**CFAP52 Cilia- and flagella-associated protein 52, Sus scrofa**

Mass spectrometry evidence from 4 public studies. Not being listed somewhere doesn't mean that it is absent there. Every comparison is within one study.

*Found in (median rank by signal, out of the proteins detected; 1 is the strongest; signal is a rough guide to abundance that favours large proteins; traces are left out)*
- sperm — rank 310 of 1700 (1 study)
- sperm — rank 590 of 1500 (2 studies, 460 to 710)
- lung — rank 3500 of 6100 (1 study)